Title: VIM Vimentin in Gallus gallus

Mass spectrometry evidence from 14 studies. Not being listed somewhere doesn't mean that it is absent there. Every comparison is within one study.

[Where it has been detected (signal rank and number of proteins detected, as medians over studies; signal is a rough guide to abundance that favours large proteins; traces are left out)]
- embryonic fibroblasts [no. 4 of 2300 (1 study)]
- brain [no. 23 of 6300 (1 study)]
- chondrogenic micromass culture [no. 27 of 5900 (1 study)]
- skeletal muscle [no. 12 of 1000 (1 study)]
- DT40 cells [no. 48 of 6100 (1 study)]
- bursa of Fabricius (Gallus gallus with Reticuloendotheliosis virus) [no. 64 of 5600 (1 study)]
- breast muscle [no. 54 of 840 (2 studies, 26 to 81)]
- midbrain [no. 360 of 5800 (1 study)]
- liver [no. 410 of 3300 (2 studies, 260 to 560)]
- blood plasma [no. 290 of 660 (1 study)]

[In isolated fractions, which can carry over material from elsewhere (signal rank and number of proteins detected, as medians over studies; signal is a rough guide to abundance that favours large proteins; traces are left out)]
- pectoralis major muscle, sarcoplasmic reticulum [no. 290 of 1700 (1 study)]

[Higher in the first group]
- chondrogenic micromass cultures from chicken embryonic limb bud chondroprogenitor cells; day 15 vs day 1 of chondrogenic culture: 3.5x (n=3)

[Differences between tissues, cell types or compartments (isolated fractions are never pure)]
- Gallus gallus embryo cells; migrasomes (collagen) vs cell body: 3.3x lower (n=3)
- Gallus gallus embryo cells; migrasomes (trypsin) vs cell body: 3.4x lower (n=2)

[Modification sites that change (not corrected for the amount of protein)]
- S51 phosphorylation (A0A1L1RXL9): chicken embryos (blastoderm); cold storage at 16 °C for 1 day vs fresh: 1.9x lower (n=3)
- S51 phosphorylation (A0A1L1RXL9): chicken embryos (blastoderm); diapause (cold storage at 16 °C for about a week) vs fresh: 1.8x lower (n=3)